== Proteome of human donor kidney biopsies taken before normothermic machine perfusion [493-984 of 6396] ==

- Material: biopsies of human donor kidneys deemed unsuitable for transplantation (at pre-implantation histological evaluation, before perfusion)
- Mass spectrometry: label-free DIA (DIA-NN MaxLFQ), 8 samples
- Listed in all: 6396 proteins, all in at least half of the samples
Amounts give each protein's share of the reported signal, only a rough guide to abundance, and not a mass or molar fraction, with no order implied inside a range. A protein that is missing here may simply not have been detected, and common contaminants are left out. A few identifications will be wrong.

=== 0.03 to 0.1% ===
- ACAA1 – 3-ketoacyl-CoA thiolase, peroxisomal
- ACAD11 – Acyl-CoA dehydrogenase family member 11
- ACE – Angiotensin-converting enzyme
- ACLY – ATP-citrate synthase
- ACOX1 – Peroxisomal acyl-coenzyme A oxidase 1
- ACOX2 – Peroxisomal acyl-coenzyme A oxidase 2
- ACP1 – Low molecular weight phosphotyrosine protein phosphatase
- ACSS1 – Acetyl-coenzyme A synthetase 2-like, mitochondrial
- AFG3L2 – Mitochondrial inner membrane m-AAA protease component AFG3L2
- AHNAK – Neuroblast differentiation-associated protein AHNAK
- AK3 – GTP:AMP phosphotransferase AK3, mitochondrial
- AKR1C3 – Aldo-keto reductase family 1 member C3
- AKR7A2 – Aflatoxin B1 aldehyde reductase member 2
- AKR7A3 – Aldo-keto reductase family 7 member A3
- ALKBH7 – Alpha-ketoglutarate-dependent dioxygenase alkB homolog 7, mitochondrial
- AMACR – Alpha-methylacyl-CoA racemase
- ANXA11 – Annexin A11
- AOX1 – Aldehyde oxidase
- AP1M1 – AP-1 complex subunit mu-1
- AP2B1 – AP-2 complex subunit beta
- APOH – Beta-2-glycoprotein 1
- APOOL – MICOS complex subunit MIC27
- ARCN1 – Coatomer subunit delta
- ARF6 – ADP-ribosylation factor 6
- ARL8B – ADP-ribosylation factor-like protein 8B
- ARPC2 – Actin-related protein 2/3 complex subunit 2
- ARPC5 – Actin-related protein 2/3 complex subunit 5
- ASL – Argininosuccinate lyase
- ASPDH – Aspartate dehydrogenase domain-containing protein
- ATP6V1B1 – V-type proton ATPase subunit B, kidney isoform
- ATP6V1H – V-type proton ATPase subunit H
- BCKDHA – 2-oxoisovalerate dehydrogenase subunit alpha, mitochondrial
- BHMT2 – S-methylmethionine--homocysteine S-methyltransferase BHMT2
- C5 – Complement C5
- C8B – Complement component C8 beta chain
- CAPNS1 – Calpain small subunit 1
- CAV1 – Caveolin-1
- CCT5 – T-complex protein 1 subunit epsilon
- CCT8 – T-complex protein 1 subunit theta
- CDH16 – Cadherin-16
- CFH – Complement factor H
- CHI3L1 – Chitinase-3-like protein 1
- CISD1 – CDGSH iron-sulfur domain-containing protein 1
- CKAP4 – Cytoskeleton-associated protein 4
- CKB – Creatine kinase B-type
- CLINT1 – Clathrin interactor 1
- CLTA – Clathrin light chain A
- COA3 – Cytochrome c oxidase assembly factor 3 homolog, mitochondrial
- COL12A1 – Collagen alpha-1(XII) chain
- COL4A5 – Collagen alpha-5(IV) chain
- COPA – Coatomer subunit alpha
- COPG1 – Coatomer subunit gamma-1
- COPZ1 – Coatomer subunit zeta-1
- COTL1 – Coactosin-like protein
- COX6B1 – Cytochrome c oxidase subunit 6B1
- CPQ – Carboxypeptidase Q
- CPT2 – Carnitine O-palmitoyltransferase 2, mitochondrial
- CPVL – Probable serine carboxypeptidase CPVL
- CRYAA – Alpha-crystallin A chain
- CS – Citrate synthase, mitochondrial
- CSRP2 – Cysteine and glycine-rich protein 2
- CTNNA1 – Catenin alpha-1
- CTNND1 – Catenin delta-1
- CYB5B – Cytochrome b5 type B
- CYB5R1 – NADH-cytochrome b5 reductase 1
- DDOST – Dolichyl-diphosphooligosaccharide--protein glycosyltransferase 48 kDa subunit
- DDX1 – ATP-dependent RNA helicase DDX1
- DDX39B – Spliceosome RNA helicase DDX39B
- DLD – Dihydrolipoyl dehydrogenase, mitochondrial
- DPYSL2 – Dihydropyrimidinase-related protein 2
- ECHDC1 – Ethylmalonyl-CoA decarboxylase
- ECHDC3 – Enoyl-CoA hydratase domain-containing protein 3, mitochondrial
- ECI2 – Enoyl-CoA delta isomerase 2
- EEFSEC – Selenocysteine-specific elongation factor
- EHD1 – EH domain-containing protein 1
- EHD3 – EH domain-containing protein 3
- EIF3H – Eukaryotic translation initiation factor 3 subunit H
- ELAVL1 – ELAV-like protein 1
- ELOC – Elongin-C
- EMILIN1 – EMILIN-1
- EPB41L3 – Band 4.1-like protein 3
- EPRS1 – Bifunctional glutamate/proline--tRNA ligase
- ERLIN2 – Erlin-2
- ERP44 – Endoplasmic reticulum resident protein 44
- ETFA – Electron transfer flavoprotein subunit alpha, mitochondrial
- FABP3 – Fatty acid-binding protein, heart
- FBP1 – Fructose-1,6-bisphosphatase 1
- FERMT2 – Fermitin family homolog 2
- FGB – Fibrinogen beta chain
- FGG – Fibrinogen gamma chain
- FKBP4 – Peptidyl-prolyl cis-trans isomerase FKBP4
- FLOT1 – Flotillin-1
- FTCD – Formimidoyltransferase-cyclodeaminase
- FTL – Ferritin light chain
- GDA – Guanine deaminase
- GHITM – Growth hormone-inducible transmembrane protein
- GK – Glycerol kinase
- GLYAT – Glycine N-acyltransferase
- GMPPB – Mannose-1-phosphate guanylyltransferase catalytic subunit beta
- GNAQ – Guanine nucleotide-binding protein G(q) subunit alpha
- GNPDA1 – Glucosamine-6-phosphate deaminase 1
- GPD1L – Glycerol-3-phosphate dehydrogenase 1-like protein
- GSS – Glutathione synthetase
- HDAC2 – Histone deacetylase 2
- HGD – Homogentisate 1,2-dioxygenase
- HLA-DRA – HLA class II histocompatibility antigen, DR alpha chain
- HLA-DRB1 – HLA class II histocompatibility antigen, DRB1 beta chain
- HMGB1 – High mobility group protein B1
- HMGCL – Hydroxymethylglutaryl-CoA lyase, mitochondrial
- HMGCS2 – Hydroxymethylglutaryl-CoA synthase, mitochondrial
- HMGN2 – Non-histone chromosomal protein HMG-17
- HNMT – Histamine N-methyltransferase
- HNRNPC – Heterogeneous nuclear ribonucleoproteins C1/C2
- HNRNPH2 – Heterogeneous nuclear ribonucleoprotein H2
- HNRNPR – Heterogeneous nuclear ribonucleoprotein R
- HP – Haptoglobin
- HPD – 4-hydroxyphenylpyruvate dioxygenase
- HSD11B2 – 11-beta-hydroxysteroid dehydrogenase type 2
- HSD17B10 – 3-hydroxyacyl-CoA dehydrogenase type-2
- HSD17B12 – Very-long-chain 3-oxoacyl-CoA reductase
- HSD17B8 – (3R)-3-hydroxyacyl-CoA dehydrogenase
- HSPA12A – Heat shock 70 kDa protein 12A
- IARS2 – Isoleucine--tRNA ligase, mitochondrial
- IDH3A – Isocitrate dehydrogenase [NAD] subunit alpha, mitochondrial
- IGHV3-23 – Immunoglobulin heavy variable 3-23
- IMPA2 – Inositol monophosphatase 2
- IQGAP2 – Ras GTPase-activating-like protein IQGAP2
- ITGA1 – Integrin alpha-1
- KHDRBS1 – KH domain-containing, RNA-binding, signal transduction-associated protein 1
- KIF5B – Kinesin-1 heavy chain
- LAMA5 – Laminin subunit alpha-5
- LAMTOR1 – Ragulator complex protein LAMTOR1
- LANCL1 – Glutathione S-transferase LANCL1
- LASP1 – LIM and SH3 domain protein 1
- LHPP – Phospholysine phosphohistidine inorganic pyrophosphate phosphatase
- LMAN1 – Protein ERGIC-53
- LTA4H – Leukotriene A-4 hydrolase
- LYPLA1 – Acyl-protein thioesterase 1
- MACROH2A1 – Core histone macro-H2A.1
- MAT2B – Methionine adenosyltransferase 2 subunit beta
- MATR3 – Matrin-3
- MCCC1 – Methylcrotonoyl-CoA carboxylase subunit alpha, mitochondrial
- MGAM – Maltase-glucoamylase
- MIF – Macrophage migration inhibitory factor
- MIOX – Inositol oxygenase
- MLYCD – Malonyl-CoA decarboxylase, mitochondrial
- MMUT – Methylmalonyl-CoA mutase, mitochondrial
- MPO – Myeloperoxidase
- MTCH1 – Mitochondrial carrier homolog 1
- MTCH2 – Mitochondrial carrier homolog 2
- MTHFD1 – C-1-tetrahydrofolate synthase, cytoplasmic
- MTHFS – 5-formyltetrahydrofolate cyclo-ligase
- MTX2 – Metaxin-2
- MYLK – Myosin light chain kinase, smooth muscle
- MYO1C – Unconventional myosin-Ic
- NCL – Nucleolin
- NCOA1 – Nuclear receptor coactivator 1
- NDUFA12 – NADH dehydrogenase [ubiquinone] 1 alpha subcomplex subunit 12
- NDUFB6 – NADH dehydrogenase [ubiquinone] 1 beta subcomplex subunit 6
- NDUFS2 – NADH dehydrogenase [ubiquinone] iron-sulfur protein 2, mitochondrial
- NDUFS4 – NADH dehydrogenase [ubiquinone] iron-sulfur protein 4, mitochondrial
- NDUFV1 – NADH dehydrogenase [ubiquinone] flavoprotein 1, mitochondrial
- NONO – Non-POU domain-containing octamer-binding protein
- NPC2 – NPC intracellular cholesterol transporter 2
- NPEPPS – Puromycin-sensitive aminopeptidase
- OCIAD1 – OCIA domain-containing protein 1
- OGDH – 2-oxoglutarate dehydrogenase complex component E1
- ORM1 – Alpha-1-acid glycoprotein 1
- OXCT1 – Succinyl-CoA:3-ketoacid coenzyme A transferase 1, mitochondrial
- PAFAH1B1 – Platelet-activating factor acetylhydrolase IB subunit beta
- PAH – Phenylalanine-4-hydroxylase
- PALLD – Palladin
- PAWR – PRKC apoptosis WT1 regulator protein
- PCBP1 – Poly(rC)-binding protein 1
- PCBP2 – Poly(rC)-binding protein 2
- PDCD6IP – Programmed cell death 6-interacting protein
- PDIA4 – Protein disulfide-isomerase A4
- PEBP1 – Phosphatidylethanolamine-binding protein 1
- PEPD – Xaa-Pro dipeptidase
- PFKL – ATP-dependent 6-phosphofructokinase, liver type
- PHGDH – D-3-phosphoglycerate dehydrogenase
- PICALM – Phosphatidylinositol-binding clathrin assembly protein
- PKLR – Pyruvate kinase PKLR
- PLEKHG3 – Pleckstrin homology domain-containing family G member 3
- PODXL – Podocalyxin
- POR – NADPH--cytochrome P450 reductase
- PPA1 – Inorganic pyrophosphatase
- PPP2CB – Serine/threonine-protein phosphatase 2A catalytic subunit beta isoform
- PRKACA – cAMP-dependent protein kinase catalytic subunit alpha
- PRKDC – DNA-dependent protein kinase catalytic subunit
- PRODH2 – Hydroxyproline dehydrogenase
- PSMA3 – Proteasome subunit alpha type-3
- PSMA5 – Proteasome subunit alpha type-5
- PSMA6 – Proteasome subunit alpha type-6
- PSMC5 – 26S proteasome regulatory subunit 8
- PSMC6 – 26S proteasome regulatory subunit 10B
- PSMD6 – 26S proteasome non-ATPase regulatory subunit 6
- PYGB – Glycogen phosphorylase, brain form
- RAB13 – Ras-related protein Rab-13
- RAB14 – Ras-related protein Rab-14
- RAB6A – Ras-related protein Rab-6A
- RAP1B – Ras-related protein Rap-1b
- RDH11 – Retinol dehydrogenase 11
- RDX – Radixin
- RER1 – Protein RER1
- RHOA – Transforming protein RhoA
- RPL15 – Large ribosomal subunit protein eL15
- RPL26L1 – Ribosomal protein uL24-like
- RPL3 – Large ribosomal subunit protein uL3
- RPL31 – Large ribosomal subunit protein eL31
- RPL35 – Large ribosomal subunit protein uL29
- RPL4 – Large ribosomal subunit protein uL4
- RPS13 – Small ribosomal subunit protein uS15
- RPS25 – Small ribosomal subunit protein eS25
- RPS4X – Small ribosomal subunit protein eS4, X isoform
- RPS9 – Small ribosomal subunit protein uS4
- RRBP1 – Ribosome-binding protein 1
- RTCB – RNA-splicing ligase RtcB homolog
- SAMHD1 – Deoxynucleoside triphosphate triphosphohydrolase SAMHD1
- SCAMP4 – Secretory carrier-associated membrane protein 4
- SEPTIN11 – Septin-11
- SEPTIN9 – Septin-9
- SERPINA3 – Alpha-1-antichymotrypsin
- SERPINB1 – Leukocyte elastase inhibitor
- SERPING1 – Plasma protease C1 inhibitor
- SERPINH1 – Serpin H1
- SET – Protein SET
- SLC25A1 – Tricarboxylate transport protein, mitochondrial
- SLC37A4 – Glucose-6-phosphate exchanger SLC37A4
- SLC3A2 – Amino acid transporter heavy chain SLC3A2
- SLC6A19 – Sodium-dependent neutral amino acid transporter B(0)AT1
- SND1 – Staphylococcal nuclease domain-containing protein 1
- SNRPB – Small nuclear ribonucleoprotein-associated proteins B and B'
- SNRPD2 – Small nuclear ribonucleoprotein Sm D2
- SNTB2 – Beta-2-syntrophin
- SNX1 – Sorting nexin-1
- SORBS3 – Vinexin
- SPR – Sepiapterin reductase
- SRP9 – Signal recognition particle 9 kDa protein
- SRSF1 – Serine/arginine-rich splicing factor 1
- SRSF3 – Serine/arginine-rich splicing factor 3
- SRSF7 – Serine/arginine-rich splicing factor 7
- SSR1 – Translocon-associated protein subunit alpha
- STAT1 – Signal transducer and activator of transcription 1-alpha/beta
- STAT3 – Signal transducer and activator of transcription 3
- SUB1 – Activated RNA polymerase II transcriptional coactivator p15
- SYNE1 – Nesprin-1
- SYNJ2BP – Synaptojanin-2-binding protein
- TALDO1 – Transaldolase
- TF – Serotransferrin
- TMED9 – Transmembrane emp24 domain-containing protein 9
- TNC – Tenascin
- TNS1 – Tensin-1
- TNXB – Tenascin-X
- TPSB2 – Tryptase beta-2
- TRIM28 – Transcription intermediary factor 1-beta
- TTC38 – Tetratricopeptide repeat protein 38
- TTN – Titin
- UQCRQ – Cytochrome b-c1 complex subunit 8
- VAPA – Vesicle-associated membrane protein-associated protein A
- VPS26A – Vacuolar protein sorting-associated protein 26A
- XRCC5 – X-ray repair cross-complementing protein 5
- XRCC6 – X-ray repair cross-complementing protein 6

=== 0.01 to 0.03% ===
- A2M – Alpha-2-macroglobulin
- AARS1 – Alanine--tRNA ligase, cytoplasmic
- ABHD10 – Palmitoyl-protein thioesterase ABHD10, mitochondrial
- ACAD8 – Isobutyryl-CoA dehydrogenase, mitochondrial
- ACO1 – Cytoplasmic aconitate hydratase
- ACSL4 – Long-chain-fatty-acid--CoA ligase 4
- ADH6 – Alcohol dehydrogenase 6
- AGPAT3 – 1-acyl-sn-glycerol-3-phosphate acyltransferase gamma
- AHCYL2 – Adenosylhomocysteinase 3
- AK1 – Adenylate kinase isoenzyme 1
- ALDH5A1 – Succinate-semialdehyde dehydrogenase, mitochondrial
- ALDH8A1 – 2-aminomuconic semialdehyde dehydrogenase
- AMT – Aminomethyltransferase, mitochondrial
- ANK3 – Ankyrin-3
- ANXA1 – Annexin A1
- AOC1 – Diamine oxidase [copper-containing]
- AP1G1 – AP-1 complex subunit gamma-1
- AP2A1 – AP-2 complex subunit alpha-1
- AP2A2 – AP-2 complex subunit alpha-2
- AP3B1 – AP-3 complex subunit beta-1
- ARF5 – ADP-ribosylation factor 5
- ARMT1 – Damage-control phosphatase ARMT1
- ATAD3A – ATPase family AAA domain-containing protein 3A
- ATP2A2 – Sarcoplasmic/endoplasmic reticulum calcium ATPase 2
- ATP5IF1 – ATPase inhibitor, mitochondrial
- ATP5MG – ATP synthase F(0) complex subunit g, mitochondrial
- ATP6V1C1 – V-type proton ATPase subunit C 1
- BAK1 – Bcl-2 homologous antagonist/killer
- BLOC1S6 – Biogenesis of lysosome-related organelles complex 1 subunit 6
- BLVRA – Biliverdin reductase A
- BSND – Barttin
- C4B – Complement C4-B
- CA12 – Carbonic anhydrase 12
- CALU – Calumenin
- CAND1 – Cullin-associated NEDD8-dissociated protein 1
- CAPG – Macrophage-capping protein
- CAPN2 – Calpain-2 catalytic subunit
- CBX3 – Chromobox protein homolog 3
- CDC37 – Hsp90 co-chaperone Cdc37
- CGNL1 – Cingulin-like protein 1
- CHCHD3 – MICOS complex subunit MIC19
- CHMP4B – Charged multivesicular body protein 4b
- CLTB – Clathrin light chain B
- CMPK1 – UMP-CMP kinase
- CNN2 – Calponin-2
- COPB1 – Coatomer subunit beta
- COPB2 – Coatomer subunit beta'
- CPNE3 – Copine-3
- CRAT – Carnitine O-acetyltransferase
- CST3 – Cystatin-C
- CYP27A1 – Sterol 26-hydroxylase, mitochondrial
- DCTN1 – Dynactin subunit 1
- DCTN2 – Dynactin subunit 2
- DDX3X – ATP-dependent RNA helicase DDX3X
- DDX5 – Probable ATP-dependent RNA helicase DDX5
- DHX15 – ATP-dependent RNA helicase DHX15
- DHX9 – ATP-dependent RNA helicase A
- DLAT – Dihydrolipoyllysine-residue acetyltransferase component of pyruvate dehydrogenase complex, mitochondrial
- DNAJA3 – DnaJ homolog subfamily A member 3, mitochondrial
- DNPEP – Aspartyl aminopeptidase
- EEF1B2 – Elongation factor 1-beta
- EEF1D – Elongation factor 1-delta
- EHD4 – EH domain-containing protein 4
- EIF2S1 – Eukaryotic translation initiation factor 2 subunit 1
- EIF3E – Eukaryotic translation initiation factor 3 subunit E
- EIF3F – Eukaryotic translation initiation factor 3 subunit F
- EML4 – Echinoderm microtubule-associated protein-like 4
- ENTPD5 – Nucleoside diphosphate phosphatase ENTPD5
- EPS8L2 – Epidermal growth factor receptor kinase substrate 8-like protein 2
- ESYT1 – Extended synaptotagmin-1
- F11R – Junctional adhesion molecule A
- FAM120A – Constitutive coactivator of PPAR-gamma-like protein 1
- FARP1 – FERM, ARHGEF and pleckstrin domain-containing protein 1
- FDPS – Farnesyl pyrophosphate synthase
- FECH – Ferrochelatase, mitochondrial
- FUBP1 – Far upstream element-binding protein 1
- G6PD – Glucose-6-phosphate 1-dehydrogenase
- GALNT3 – Polypeptide N-acetylgalactosaminyltransferase 3
- GLDC – Glycine dehydrogenase (decarboxylating), mitochondrial
- GLS – Glutaminase kidney isoform, mitochondrial
- GNAI2 – Guanine nucleotide-binding protein G(i) subunit alpha-2
- GNS – N-acetylglucosamine-6-sulfatase
- GPHN – Gephyrin
- GPI – Glucose-6-phosphate isomerase
- GPX4 – Phospholipid hydroperoxide glutathione peroxidase GPX4
- H3C1 – Histone H3.1
- HAAO – 3-hydroxyanthranilate 3,4-dioxygenase
- HDHD3 – Haloacid dehalogenase-like hydrolase domain-containing protein 3
- HDLBP – Vigilin
- HEBP2 – Heme-binding protein 2
- HECTD1 – E3 ubiquitin-protein ligase HECTD1
- HM13 – Signal peptide peptidase
- HNRNPD – Heterogeneous nuclear ribonucleoprotein D0
- HNRNPL – Heterogeneous nuclear ribonucleoprotein L
- HNRNPUL1 – Heterogeneous nuclear ribonucleoprotein U-like protein 1
- HNRNPUL2 – Heterogeneous nuclear ribonucleoprotein U-like protein 2
- HSPA4 – Heat shock 70 kDa protein 4
- IARS1 – Isoleucine--tRNA ligase, cytoplasmic
- ILVBL – 2-hydroxyacyl-CoA lyase 2
- ISOC1 – Isochorismatase domain-containing protein 1
- IST1 – IST1 homolog
- JUP – Junction plakoglobin
- KARS1 – Lysine--tRNA ligase
- KCTD12 – BTB/POZ domain-containing protein KCTD12
- L2HGDH – L-2-hydroxyglutarate dehydrogenase, mitochondrial
- LACTB – Serine beta-lactamase-like protein LACTB, mitochondrial
- LCN2 – Neutrophil gelatinase-associated lipocalin
- LCP1 – Plastin-2
- LDHD – Probable D-lactate dehydrogenase, mitochondrial
- LETM1 – Mitochondrial proton/calcium exchanger protein
- LMAN2 – Vesicular integral-membrane protein VIP36
- LMNB1 – Lamin-B1
- LTF – Lactotransferrin
- LYPLAL1 – Lysophospholipase-like protein 1
- M6PR – Cation-dependent mannose-6-phosphate receptor
- MACROD1 – ADP-ribose glycohydrolase MACROD1
- MAP4 – Microtubule-associated protein 4
- MCCC2 – Methylcrotonoyl-CoA carboxylase beta chain, mitochondrial
- MLEC – Malectin
- MOGS – Mannosyl-oligosaccharide glucosidase
- MPV17 – Mitochondrial inner membrane protein Mpv17
- MRPS9 – Small ribosomal subunit protein uS9m
- MSTO1 – Protein misato homolog 1
- MYO1B – Unconventional myosin-Ib
- NACA – Nascent polypeptide-associated complex subunit alpha, muscle-specific form
- NAPSA – Napsin-A
- NCLN – BOS complex subunit NCLN
- NDUFA13 – NADH dehydrogenase [ubiquinone] 1 alpha subcomplex subunit 13
- NDUFA5 – NADH dehydrogenase [ubiquinone] 1 alpha subcomplex subunit 5
- NDUFS7 – NADH dehydrogenase [ubiquinone] iron-sulfur protein 7, mitochondrial
- NFU1 – NFU1 iron-sulfur cluster scaffold homolog, mitochondrial
- NIPSNAP1 – Protein NipSnap homolog 1
- NPL – N-acetylneuraminate lyase
- NPTN – Neuroplastin
- NUCB1 – Nucleobindin-1
- NUDC – Nuclear migration protein nudC
- OPLAH – 5-oxoprolinase
- PACSIN2 – Protein kinase C and casein kinase substrate in neurons protein 2
- PAICS – Bifunctional phosphoribosylaminoimidazole carboxylase/phosphoribosylaminoimidazole succinocarboxamide synthetase
- PARVA – Alpha-parvin
- PCYT2 – Ethanolamine-phosphate cytidylyltransferase
- PDHX – Pyruvate dehydrogenase protein X component, mitochondrial
- PDLIM5 – PDZ and LIM domain protein 5
- PECAM1 – Platelet endothelial cell adhesion molecule
- PECR – Peroxisomal trans-2-enoyl-CoA reductase
- PEX6 – Peroxisomal ATPase PEX6
- PFKM – ATP-dependent 6-phosphofructokinase, muscle type
- PGM1 – Phosphoglucomutase-1
- PLD3 – 5'-3' exonuclease PLD3
- PLGRKT – Plasminogen receptor (KT)
- PLS1 – Plastin-1
- PLS3 – Plastin-3
- PLXNB2 – Plexin-B2
- PPP2R2A – Serine/threonine-protein phosphatase 2A 55 kDa regulatory subunit B alpha isoform
- PREB – Guanine nucleotide-exchange factor SEC12
- PRKAG1 – 5'-AMP-activated protein kinase subunit gamma-1
- PRKCSH – Glucosidase 2 subunit beta
- PSMB5 – Proteasome subunit beta type-5
- PSMC3 – 26S proteasome regulatory subunit 6A
- PSMD1 – 26S proteasome non-ATPase regulatory subunit 1
- PSMF1 – Proteasome inhibitor PI31 subunit
- QARS1 – Glutamine--tRNA ligase
- QDPR – Dihydropteridine reductase
- RAB18 – Ras-related protein Rab-18
- RAB1C – Putative Ras-related protein Rab-1C
- RAB5A – Ras-related protein Rab-5A
- RAB5C – Ras-related protein Rab-5C
- RARS1 – Arginine--tRNA ligase, cytoplasmic
- REEP5 – Receptor expression-enhancing protein 5
- RGN – Regucalcin
- RPL13 – Large ribosomal subunit protein eL13
- RPL23A – Large ribosomal subunit protein uL23
- RPL28 – Large ribosomal subunit protein eL28
- RPL34 – Large ribosomal subunit protein eL34
- RPL36 – Large ribosomal subunit protein eL36
- RPS2 – Small ribosomal subunit protein uS5
- RPSA – Small ribosomal subunit protein uS2
- RSU1 – Ras suppressor protein 1
- RUVBL2 – RuvB-like 2
- SAR1A – Small COPII coat GTPase SAR1A
- SARDH – Sarcosine dehydrogenase, mitochondrial
- SAT2 – Thialysine N-epsilon-acetyltransferase
- SBDS – Ribosome maturation protein SBDS
- SCIN – Scinderin
- SCP2 – Sterol carrier protein 2
- SEC13 – Protein SEC13 homolog
- SEC22B – Vesicle-trafficking protein SEC22b
- SEPTIN2 – Septin-2
- SERPINC1 – Antithrombin-III
- SF3A1 – Splicing factor 3A subunit 1
- SFXN3 – Sideroflexin-3
- SH3BGRL – Adapter SH3BGRL
- SKP1 – S-phase kinase-associated protein 1
- SLC22A6 – Solute carrier family 22 member 6
- SLC25A10 – Mitochondrial dicarboxylate carrier
- SNX5 – Sorting nexin-5
- SSB – Lupus La protein
- SSBP1 – Single-stranded DNA-binding protein, mitochondrial
- STIP1 – Stress-induced-phosphoprotein 1
- STX7 – Syntaxin-7
- STXBP2 – Syntaxin-binding protein 2
- TAF15 – TATA-binding protein-associated factor 2N
- TCP1 – T-complex protein 1 subunit alpha
- TFG – Protein TFG
- TIMM21 – Mitochondrial import inner membrane translocase subunit Tim21
- TIMM50 – Mitochondrial import inner membrane translocase subunit TIM50
- TMED4 – Transmembrane emp24 domain-containing protein 4
- TMED5 – Transmembrane emp24 domain-containing protein 5
- TMEM126A – Transmembrane protein 126A
- TMEM160 – Transmembrane protein 160
- TMOD3 – Tropomodulin-3
- TMPO – Lamina-associated polypeptide 2, isoforms beta/gamma
- TMT1A – Thiol S-methyltransferase TMT1A
- TMX1 – Thioredoxin-related transmembrane protein 1
- TOMM40 – Mitochondrial import receptor subunit TOM40 homolog
- TRAP1 – Heat shock protein 75 kDa, mitochondrial
- TSN – Translin
- TYMP – Thymidine phosphorylase
- UBE2L3 – Ubiquitin-conjugating enzyme E2 L3
- UFL1 – E3 UFM1-protein ligase 1
- UQCRC1 – Cytochrome b-c1 complex subunit 1, mitochondrial
- UQCRH – Cytochrome b-c1 complex subunit 6, mitochondrial
- USP5 – Ubiquitin carboxyl-terminal hydrolase 5
- USP9X – Ubiquitin carboxyl-terminal hydrolase 9X
- VARS1 – Valine--tRNA ligase
- VAT1 – Synaptic vesicle membrane protein VAT-1 homolog
- VDAC3 – Non-selective voltage-gated ion channel VDAC3
- VPS4A – Vacuolar protein sorting-associated protein 4A
- ZNF207 – BUB3-interacting and GLEBS motif-containing protein ZNF207